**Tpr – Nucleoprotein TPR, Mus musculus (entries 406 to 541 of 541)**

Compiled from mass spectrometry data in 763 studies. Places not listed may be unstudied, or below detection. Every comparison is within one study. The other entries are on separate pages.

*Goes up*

- morula vs 8-cell embryo — mouse oocytes and pre-implantation embryos, zona pellucida removed — 4.5-fold (n=2)
- RNF185 shRNA knockdown vs empty pLKO vector control — mouse prostate cancer MPC3 cells — quantified only in RNF185 knockdown (n=3)
- valinomycin vs vehicle — mouse NIH-3T3 fibroblasts — 1.7-fold (n=3)
- smooth muscle-specific LRP1 knockout vs wild type — superior mesenteric artery of 14-week-old mice — 1.7-fold (n=4)

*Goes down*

- Compound 27 Elovl1 inhibitor (7 days) vs vehicle — membrane fraction of bone marrow cells from INR leukemic mice co-cultured with bone marrow endothelial cells — 2.2-fold (n=3)
- DSS colitis day 80 vs healthy — decellularized extracellular matrix of colon from mice — 2.3-fold (n=5)
- Elp3 knockout vs control, both with 50 nM rapamycin — mouse EPP2 pancreatic cancer cells with doxycycline-induced Cas9 — 1.5-fold (n=5)
- differentiated enterocyte-like state (Wnt inhibition with IWP-2) vs crypt-like state (Wnt stimulation with CHIR99021) — culture medium of mini-gut organoids grown from mouse Lgr5+ intestinal stem cells — 1.5-fold (n=2)
- 4 weeks vs 1 week of age — kidney of C57BL/6J mice — 1.6-fold (n=10)
- Apc/Smad4 intestinal cancer cachexia vs wild-type littermates, males — liver of C57BL/6N-background mice — 1.3-fold (n=2)
- P0 vs E17 — neocortex lysate of CD-1 mice — 2.4-fold (n=3)
- 24 h 2D culture of primary hepatocytes vs whole liver — primary hepatocytes isolated from liver of adult male C57BL/6NTac mice and 2D-cultured vs liver of adult male C57BL/6NTac mice — 2.2-fold (n=8)
- IFN-γ activation vs resting — phagosomes isolated from RAW264.7 mouse macrophages — 1.6-fold (n=3)
- Mycobacterium abscessus infection vs uninfected — microvesicles isolated from culture medium of mouse RAW 264.7 macrophages — 3.4-fold (n=3)
- young plasma sEV injection vs PBS injection — skeletal muscle of 21-month-old male C57BL/6J mice — 2.7-fold (n=4)

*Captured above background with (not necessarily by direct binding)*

- anti-MYT1L pull-down vs IgG control, in wild-type mice — immunoprecipitates from brain hemispheres of newborn (P0) mice — 2.5-fold (n=3)
- anti-MYT1L pull-down vs IgG control, in heterozygous Myt1l mutant mice — immunoprecipitates from brain hemispheres of newborn (P0) mice — 2.4-fold (n=3)
- anti-MYT1L pull-down vs IgG control, in homozygous Myt1l mutant mice — immunoprecipitates from brain hemispheres of newborn (P0) mice — 3.6-fold (n=3)
- GFP-Eps8 pull-down vs GFP alone, both untreated — anti-GFP pull-downs from mouse CAD cells — quantified only in Eps8 untreated (n=5)
- CD3ζ-OST pull-down vs untagged control, both stimulated with N4 for 30 s — Strep-Tactin pull-downs from short-term expanded OT-I CD8+ T cells of mice — 3.5-fold (n=3)
- IFT140 pull-down vs GFP control pull-down, in wild-type embryos — immunoprecipitates from E11.5 mouse embryos — 6.6-fold (n=6)
- anti-GR pull-down vs IgG pull-down, in wild-type cells — anti-GR ChIP pull-downs from mouse embryonic fibroblasts — quantified only in wild-type GR (n=3)
- ATG7(2) pull-down vs empty vector pull-down — anti-FLAG pull-downs from Atg7 knockout mouse embryonic fibroblasts — quantified only in ATG7(2) bait (n=3)
- EdU pulse-chase (2 h) vs DMSO control with 2 h chase — streptavidin pull-downs of EdU-labelled DNA-bound proteins from murine polyomavirus-infected C57 mouse embryonic fibroblasts — 7.3-fold (n=5)
- TRF2 ChIP vs IgG ChIP — ChIP pull-downs of crosslinked chromatin from mouse R1E embryonic stem cells — 28-fold (n=4)
- Flag-SUZ12-L pull-down vs untagged Suz12 knockout — anti-FLAG pull-downs from nuclear extracts of mouse embryonic stem cells — quantified only in SUZ12-L rescue (n=3)
- anti-SPOCD1 IP vs control rabbit serum IP, wild-type testes — immunoprecipitates from E16.5 foetal testes of mice — quantified only in SPOCD1 IP wild-type (n=3)
- anti-TPR IP vs control rabbit serum IP — immunoprecipitates from wild-type E16.5 foetal testes of mice — 30000-fold (n=3)
- GR ChIP vs IgG ChIP, low-fat diet — anti-GR chromatin pull-downs from liver of mice on a low-fat diet vs anti-IgG chromatin pull-downs from liver of mice on a low-fat diet — 3.7-fold (n=3)
- TRF2 ChIP vs IgG ChIP — ChIP pull-downs of crosslinked chromatin from mouse liver — 27-fold (n=4)
- RACK2 pull-down vs beads without RACK2, both with 10 uM KIKIC peptide — pull-downs with avidin beads from mouse liver lysate — 2.6-fold (n=2)
- KLF5 antibody pull-down vs IgG control — anti-KLF5 and control IgG immunoprecipitations from mouse trophoblast stem cells — 6.7-fold (n=3)

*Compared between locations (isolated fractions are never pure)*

- MoVes vs large EVs — extracellular vesicles from mouse 4T1 breast cancer cells — 3.6-fold lower (n=3)
- brain capillary fraction vs whole brain lysate — Mus musculus — 2.8-fold higher (n=4)
- isolated brain endothelial cells vs full brain tissue — Mus musculus — 3.1-fold higher (n=4)
- secretory progenitors and deep crypt secretory cells vs stem cells — Mus musculus — 1.8-fold lower (n=3)
- dentate gyrus granule cells vs CA pyramidal cells — Mus musculus — 2.2-fold higher (n=2)
- crypt region (Paneth cell-enriched) vs smooth muscle — laser-capture microdissected regions of mouse small intestine — 1.7-fold higher (n=3)
- abscess vs cortex, 4 days post infection — Mus musculus — 3.3-fold higher (n=3)
- lung vs liver, ZT7 — Mus musculus nuclear extract — 2.8-fold lower (n=3)
- nucleus vs whole cell input — mouse neural stem cells — 2.7-fold higher (n=4)
- nucleus vs cytosol — mouse neural stem cells — 4.8-fold higher (n=4)
- podocytes vs endothelial cells — Mus musculus — 1.7-fold lower (n=5)
- outer nuclear layer vs photoreceptor segments, in control mice — Mus musculus — 1.9-fold higher (n=6)
- TIS vs parental cell lysate — Mus musculus T-cell blasts — 7.2-fold lower (n=3)
- exosomes vs parental cell lysate — Mus musculus T-cell blasts — 6.8-fold lower (n=3)
- TIS vs parental cell lysate — Mus musculus T-cell blasts — 2.3-fold lower (n=3)
- exosomes vs parental cell lysate — Mus musculus T-cell blasts — 14-fold lower (n=3)

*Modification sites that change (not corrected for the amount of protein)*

- S1045 phosphorylation (F6ZDS4): human ULK1 re-expression vs vector control, both starved in HBSS — ULK1/ULK2 double knockout mouse embryonic fibroblasts — 5.5-fold higher (n=5)
- S1259 phosphorylation (F6ZDS4): JAK2 V617F vs wild-type JAK2, both untreated — mouse Ba/F3 pro-B cells expressing JAK2 — quantified only in V617F untreated (n=4)
- S1259 phosphorylation (F6ZDS4): Ybx1 shRNA knockdown vs non-targeting shRNA — mouse Ba/F3 pro-B cells expressing JAK2 V617F — 1.5-fold higher (n=4)
- S1259 phosphorylation (F6ZDS4): quizartinib (24 h) vs untreated — mouse Ba/F3 cells expressing FLT3-ITD with the insertion in the juxtamembrane domain — 2.1-fold lower (n=4)
- S1259 phosphorylation (F6ZDS4): etoposide (0.5 µM, 4 h) vs untreated — mouse embryonic stem cells grown in SILAC medium — 1.9-fold lower (n=2)
- S1259 phosphorylation (F6ZDS4): day 3 vs day 1 after plating, Erk1 R84H — mouse NIH3T3 cell clones stably expressing human Erk1 — 2.7-fold lower (n=3)
- S1259 phosphorylation (F6ZDS4): day 3 vs day 1 after plating, Erk1 R84S — mouse NIH3T3 cell clones stably expressing human Erk1 — 2-fold lower (n=3)
- S1730 phosphorylation (F6ZDS4): EPO vs untreated, wild-type JAK2 — mouse Ba/F3 pro-B cells expressing JAK2 — quantified only in WT EPO (n=4)
- S1730 phosphorylation (F6ZDS4): ruxolitinib and EPO vs EPO alone, wild-type JAK2 — mouse Ba/F3 pro-B cells expressing JAK2 — quantified only in WT EPO (n=4)
- S1730 phosphorylation (F6ZDS4): 30 min of epiblast-like cell induction vs untreated — mouse embryonic stem cells (E14TG2a) differentiated towards epiblast-like cells — quantified only in 30 min (n=4)
- S2042 phosphorylation (UID28664): 1 Gy X-rays vs unirradiated, 4 h after irradiation — mouse IB10 embryonic stem cells — 1.6-fold higher (n=6)
- S2102 phosphorylation (F6ZDS4): JAK2 V617F vs wild-type JAK2, both untreated — mouse Ba/F3 pro-B cells expressing JAK2 — 2.4-fold higher (n=4)
- S2105 phosphorylation (F6ZDS4): TrkC D240A;D242A knock-in vs wild type — cortex of 4-6 week-old mice — 1.3-fold lower (n=4)
- S2111 phosphorylation (F6ZDS4): chronic insulin vs untreated, both insulin-stimulated — mouse 3T3-L1 adipocytes differentiated in culture — 2.4-fold higher (n=4)
- S2111 phosphorylation (F6ZDS4): dexamethasone vs untreated, both insulin-stimulated — mouse 3T3-L1 adipocytes differentiated in culture — 2.2-fold higher (n=4)
- S2111 phosphorylation (F6ZDS4): dexamethasone vs untreated, both unstimulated — mouse 3T3-L1 adipocytes differentiated in culture — 1.9-fold higher (n=4)
- S2111 phosphorylation (F6ZDS4): JAK2 V617F vs wild-type JAK2, both untreated — mouse Ba/F3 pro-B cells expressing JAK2 — quantified only in V617F untreated (n=4)
- S2111 phosphorylation (F6ZDS4): quizartinib (24 h) vs untreated — mouse Ba/F3 cells expressing FLT3-ITD with the insertion in the juxtamembrane domain — 2-fold lower (n=4)
- S2111 phosphorylation (F6ZDS4): etoposide (0.5 µM, 4 h) vs untreated — mouse embryonic stem cells grown in SILAC medium — 1.5-fold lower (n=2)
- S2116 phosphorylation (F6ZDS4): etoposide (0.5 µM, 4 h) vs untreated — mouse embryonic stem cells grown in SILAC medium — 1.7-fold lower (n=2)
- S2116 phosphorylation (F6ZDS4): day 3 vs day 1 after plating, wild-type Erk1 — mouse NIH3T3 cell clones stably expressing human Erk1 — 4.9-fold lower (n=3)
- S2116 phosphorylation (F6ZDS4): day 3 vs day 1 after plating, Erk1 R84S — mouse NIH3T3 cell clones stably expressing human Erk1 — 2.8-fold lower (n=3)
- S2118 phosphorylation (F6ZDS4): EPO vs untreated, wild-type JAK2 — mouse Ba/F3 pro-B cells expressing JAK2 — quantified only in WT EPO (n=4)
- S2118 phosphorylation (F6ZDS4): quizartinib (24 h) vs untreated — mouse Ba/F3 cells expressing FLT3-ITD with the insertion in the tyrosine kinase domain — 3.4-fold higher (n=4)
- S2118 phosphorylation (F6ZDS4): 72 h of epiblast-like cell induction vs untreated — mouse embryonic stem cells (E14TG2a) differentiated towards epiblast-like cells — quantified only in 72 h (n=4)
- S2118 phosphorylation (F6ZDS4): etoposide (0.5 µM, 4 h) vs untreated — mouse embryonic stem cells grown in SILAC medium — 5.8-fold higher (n=2)
- S2129 phosphorylation (F6ZDS4): 4OHT induction of cRAF-ErT2 (2 h) vs non-induced, both with DMSO — Erk1-knockout, Erk2-null mouse embryonic stem cells expressing analogue-sensitive Erk2 Q103A and inducible cRAF-ErT2 — 5.7-fold higher (n=3)
- S2141 phosphorylation (F6ZDS4): dexamethasone vs untreated, both unstimulated — mouse 3T3-L1 adipocytes differentiated in culture — 1.7-fold higher (n=4)
- S2141 phosphorylation (F6ZDS4): ruxolitinib and EPO vs EPO alone, wild-type JAK2 — mouse Ba/F3 pro-B cells expressing JAK2 — 1.6-fold lower (n=4)
- S2141 phosphorylation (F6ZDS4): hepatocyte Lkb1 knockout vs wild type, fasted — liver of adult male fasted mice with inducible hepatocyte-specific Lkb1 deletion or Cre-negative Lkb1 flox littermate controls — 5.3-fold lower (n=4)
- S2141 phosphorylation (F6ZDS4): day 3 vs day 1 after plating, Erk1 R84H — mouse NIH3T3 cell clones stably expressing human Erk1 — 2.1-fold lower (n=3)
- S2149 phosphorylation (UID28691): 1 Gy X-rays vs unirradiated, 5 min after irradiation — mouse IB10 embryonic stem cells — 1.6-fold lower (n=6)
- S2149 phosphorylation (UID28691): 0.1 Gy X-rays vs unirradiated, 0.5 h after irradiation — mouse IB10 embryonic stem cells — 2.4-fold lower (n=6)
- S2149 phosphorylation (UID28691): 1 Gy X-rays vs unirradiated, 0.5 h after irradiation — mouse IB10 embryonic stem cells — 1.7-fold lower (n=6)
- S2223 phosphorylation (F6ZDS4): BCNU and auranofin (2 h) vs untreated, both without insulin — 3T3-L1 adipocytes differentiated in culture from fibroblasts — 3.5-fold higher (n=4)
- S2223 phosphorylation (F6ZDS4): BCNU and auranofin (2 h) vs untreated, both stimulated with insulin — 3T3-L1 adipocytes differentiated in culture from fibroblasts — 1.6-fold higher (n=4)
- S2223 phosphorylation (F6ZDS4): insulin stimulation vs no insulin, both untreated — 3T3-L1 adipocytes differentiated in culture from fibroblasts — 6.5-fold higher (n=4)
- S2223 phosphorylation (F6ZDS4): insulin (100 nM, 10 min) vs no insulin, in control cells — mouse 3T3-L1 adipocytes differentiated in culture — 9.9-fold higher (n=6)
- S2223 phosphorylation (F6ZDS4): insulin (100 nM, 10 min) vs no insulin, in chronic insulin-treated cells — mouse 3T3-L1 adipocytes differentiated in culture — 8.1-fold higher (n=4)
- S2223 phosphorylation (F6ZDS4): insulin (100 nM, 10 min) vs no insulin, in dexamethasone-treated cells — mouse 3T3-L1 adipocytes differentiated in culture — 8-fold higher (n=4)
- S2223 phosphorylation (F6ZDS4): insulin (100 nM, 10 min) vs no insulin, in TNF-treated cells — mouse 3T3-L1 adipocytes differentiated in culture — 11-fold higher (n=4); this study has 5 more such comparisons
- S2223 phosphorylation (F6ZDS4): EPO vs untreated, wild-type JAK2 — mouse Ba/F3 pro-B cells expressing JAK2 — 1.9-fold higher (n=4)
- S2223 phosphorylation (F6ZDS4): ruxolitinib and EPO vs EPO alone, wild-type JAK2 — mouse Ba/F3 pro-B cells expressing JAK2 — 4.5-fold lower (n=4)
- S2223 phosphorylation (F6ZDS4): MEK inhibitor vs DMSO — mouse Ba/F3 pro-B cells expressing JAK2 V617F — 8.1-fold lower (n=4)
- S2223 phosphorylation (F6ZDS4): Ybx1 shRNA knockdown vs non-targeting shRNA — mouse Ba/F3 pro-B cells expressing JAK2 V617F — 1.8-fold lower (n=4)
- S2223 phosphorylation (F6ZDS4): 4OHT induction of cRAF-ErT2 (2 h) vs non-induced, both with DMSO — Erk1-knockout, Erk2-null mouse embryonic stem cells expressing analogue-sensitive Erk2 Q103A and inducible cRAF-ErT2 — 1.6-fold higher (n=3)
- S2223 phosphorylation (F6ZDS4): 32 °C vs 37 °C, both in 350 mOsm/l medium — quiescent primary lung fibroblasts from mice, grown to confluence in culture — 1.6-fold lower (n=2)
- S453 phosphorylation (F6ZDS4): dexamethasone vs untreated, both unstimulated — mouse 3T3-L1 adipocytes differentiated in culture — 1.5-fold higher (n=4)
- S453 phosphorylation (F6ZDS4): day 3 vs day 1 after plating, Erk1 R84H — mouse NIH3T3 cell clones stably expressing human Erk1 — 4-fold lower (n=3)
- S597 phosphorylation (F6ZDS4): dexamethasone vs untreated, both insulin-stimulated — mouse 3T3-L1 adipocytes differentiated in culture — 2.3-fold higher (n=4)
- S597 phosphorylation (F6ZDS4): dexamethasone vs untreated, both unstimulated — mouse 3T3-L1 adipocytes differentiated in culture — 1.9-fold higher (n=4)
- S706 phosphorylation (F6ZDS4): Fgfr2 lacking exon 18 fused to Bicc1 vs full-length Fgfr2 fused to Bicc1 — mouse NMuMG mammary epithelial cells stably expressing the indicated construct — 1.8-fold higher (n=3)
- T2135 phosphorylation (F6ZDS4): BCNU and auranofin (2 h) vs untreated, both without insulin — 3T3-L1 adipocytes differentiated in culture from fibroblasts — 1.8-fold higher (n=4)
- T2135 phosphorylation (F6ZDS4): BCNU and auranofin (2 h) vs untreated, both stimulated with insulin — 3T3-L1 adipocytes differentiated in culture from fibroblasts — 2.2-fold higher (n=4)
- T2135 phosphorylation (F6ZDS4): insulin stimulation vs no insulin, both untreated — 3T3-L1 adipocytes differentiated in culture from fibroblasts — 2.1-fold higher (n=4)
- T2135 phosphorylation (F6ZDS4): insulin (100 nM, 10 min) vs no insulin, in control cells — mouse 3T3-L1 adipocytes differentiated in culture — 2.2-fold higher (n=6)
- T2135 phosphorylation (F6ZDS4): insulin (100 nM, 10 min) vs no insulin, in dexamethasone-treated cells — mouse 3T3-L1 adipocytes differentiated in culture — 3-fold higher (n=4)
- T2135 phosphorylation (F6ZDS4): insulin (100 nM, 10 min) vs no insulin, in antimycin A-treated cells — mouse 3T3-L1 adipocytes differentiated in culture — 1.6-fold higher (n=4)
- T2135 phosphorylation (F6ZDS4): chronic insulin vs untreated, both insulin-stimulated — mouse 3T3-L1 adipocytes differentiated in culture — 3.3-fold lower (n=4)
- T2135 phosphorylation (F6ZDS4): EPO vs untreated, wild-type JAK2 — mouse Ba/F3 pro-B cells expressing JAK2 — 1.7-fold higher (n=4)
- T2135 phosphorylation (F6ZDS4): ruxolitinib and EPO vs EPO alone, wild-type JAK2 — mouse Ba/F3 pro-B cells expressing JAK2 — 3.2-fold lower (n=4)
- T2135 phosphorylation (F6ZDS4): 4OHT induction of cRAF-ErT2 (2 h) vs non-induced, both with DMSO — Erk1-knockout, Erk2-null mouse embryonic stem cells expressing analogue-sensitive Erk2 Q103A and inducible cRAF-ErT2 — 2.1-fold higher (n=3)
- T2135 phosphorylation (F6ZDS4): 32 °C vs 37 °C, both in 350 mOsm/l medium — quiescent primary lung fibroblasts from mice, grown to confluence in culture — 2.4-fold lower (n=2)
- T2184 phosphorylation (F6ZDS4): insulin stimulation vs no insulin, both untreated — 3T3-L1 adipocytes differentiated in culture from fibroblasts — quantified only in control insulin (n=4)
- T2184 phosphorylation (F6ZDS4): insulin (100 nM, 10 min) vs no insulin, in control cells — mouse 3T3-L1 adipocytes differentiated in culture — quantified only in control insulin (n=6)
- T2184 phosphorylation (F6ZDS4): insulin (100 nM, 10 min) vs no insulin, in dexamethasone-treated cells — mouse 3T3-L1 adipocytes differentiated in culture — 11-fold higher (n=4)
- T2184 phosphorylation (F6ZDS4): insulin (100 nM, 10 min) vs no insulin, in MPQ-treated cells — mouse 3T3-L1 adipocytes differentiated in culture — 4.9-fold higher (n=4)
- T2184 phosphorylation (F6ZDS4): insulin (100 nM, 10 min) vs no insulin, in antimycin A-treated cells — mouse 3T3-L1 adipocytes differentiated in culture — 3-fold higher (n=4); this study has 2 more such comparisons
- T2184 phosphorylation (F6ZDS4): 4OHT induction of cRAF-ErT2 (2 h) vs non-induced, both with DMSO — Erk1-knockout, Erk2-null mouse embryonic stem cells expressing analogue-sensitive Erk2 Q103A and inducible cRAF-ErT2 — 2.1-fold higher (n=3)
- T2184 phosphorylation (F6ZDS4): 1-NM-PP1 vs DMSO pretreatment, both with 4OHT induction — Erk1-knockout, Erk2-null mouse embryonic stem cells expressing analogue-sensitive Erk2 Q103A and inducible cRAF-ErT2 — 1.8-fold lower (n=3)
- T2184 phosphorylation (F6ZDS4): 32 °C vs 37 °C, both in 350 mOsm/l medium — quiescent primary lung fibroblasts from mice, grown to confluence in culture — 1.5-fold lower (n=2)
- T2201 phosphorylation (F6ZDS4): insulin (100 nM, 10 min) vs no insulin, in control cells — mouse 3T3-L1 adipocytes differentiated in culture — 38-fold higher (n=6)
- T2201 phosphorylation (F6ZDS4): insulin (100 nM, 10 min) vs no insulin, in TNF-treated cells — mouse 3T3-L1 adipocytes differentiated in culture — 67-fold higher (n=4)
- T2201 phosphorylation (F6ZDS4): chronic insulin vs untreated, both insulin-stimulated — mouse 3T3-L1 adipocytes differentiated in culture — 5.7-fold lower (n=4)
- T2205 phosphorylation (F6ZDS4): insulin (100 nM, 10 min) vs no insulin, in control cells — mouse 3T3-L1 adipocytes differentiated in culture — quantified only in control insulin (n=6)
- T2205 phosphorylation (F6ZDS4): insulin (100 nM, 10 min) vs no insulin, in dexamethasone-treated cells — mouse 3T3-L1 adipocytes differentiated in culture — 16-fold higher (n=4)
- T2205 phosphorylation (F6ZDS4): insulin (100 nM, 10 min) vs no insulin, in MPQ-treated cells — mouse 3T3-L1 adipocytes differentiated in culture — 36-fold higher (n=4)
- T2205 phosphorylation (F6ZDS4): dexamethasone vs untreated, both insulin-stimulated — mouse 3T3-L1 adipocytes differentiated in culture — 2.9-fold higher (n=4)
- T2205 phosphorylation (F6ZDS4): Ybx1 shRNA knockdown vs non-targeting shRNA — mouse Ba/F3 pro-B cells expressing JAK2 V617F — 1.7-fold lower (n=4)
- T2205 phosphorylation (F6ZDS4): 4OHT induction of cRAF-ErT2 (2 h) vs non-induced, both with DMSO — Erk1-knockout, Erk2-null mouse embryonic stem cells expressing analogue-sensitive Erk2 Q103A and inducible cRAF-ErT2 — 1.9-fold higher (n=3)
- T2205 phosphorylation (F6ZDS4): 1-NM-PP1 vs DMSO pretreatment, both with 4OHT induction — Erk1-knockout, Erk2-null mouse embryonic stem cells expressing analogue-sensitive Erk2 Q103A and inducible cRAF-ErT2 — 1.6-fold lower (n=3)
- T2205 phosphorylation (F6ZDS4): Fgfr2 lacking exon 18 vs full-length Fgfr2 — mouse NMuMG mammary epithelial cells stably expressing the indicated construct — 2.2-fold higher (n=4)
- T2214 phosphorylation (F6ZDS4): dexamethasone vs untreated, both insulin-stimulated — mouse 3T3-L1 adipocytes differentiated in culture — 3.5-fold higher (n=4)
- T715 phosphorylation (F6ZDS4): Ybx1 shRNA knockdown vs non-targeting shRNA — mouse Ba/F3 pro-B cells expressing JAK2 V617F — 2.2-fold lower (n=4)
- T724 phosphorylation (F6ZDS4): insulin (100 nM, 10 min) vs no insulin, in control cells — mouse 3T3-L1 adipocytes differentiated in culture — 1.7-fold higher (n=6)
- T724 phosphorylation (F6ZDS4): chronic insulin vs untreated, both insulin-stimulated — mouse 3T3-L1 adipocytes differentiated in culture — 5.7-fold lower (n=4)
- T727 phosphorylation (F6ZDS4): 4OHT induction of cRAF-ErT2 (2 h) vs non-induced, both with DMSO — Erk1-knockout, Erk2-null mouse embryonic stem cells expressing analogue-sensitive Erk2 Q103A and inducible cRAF-ErT2 — 2-fold higher (n=3)
- T727 phosphorylation (F6ZDS4): 1-NM-PP1 vs DMSO pretreatment, both with 4OHT induction — Erk1-knockout, Erk2-null mouse embryonic stem cells expressing analogue-sensitive Erk2 Q103A and inducible cRAF-ErT2 — 1.6-fold lower (n=3)